# TG 18:3_16:0_20:3

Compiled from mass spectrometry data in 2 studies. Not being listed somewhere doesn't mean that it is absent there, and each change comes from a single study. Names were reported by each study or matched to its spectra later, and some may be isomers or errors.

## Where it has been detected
- blood plasma (Homo sapiens)	1 study
- lung (Mus musculus)	1 study
- lung (Mus musculus with Mycobacterium tuberculosis)	1 study

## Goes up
- blood plasma of adult human donors | diabetic kidney disease vs healthy control | 1.6× (n=15)

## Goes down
- lung of adult female BALB/c mice | 12 weeks after Mycobacterium tuberculosis infection vs uninfected | 2.2× (n=5)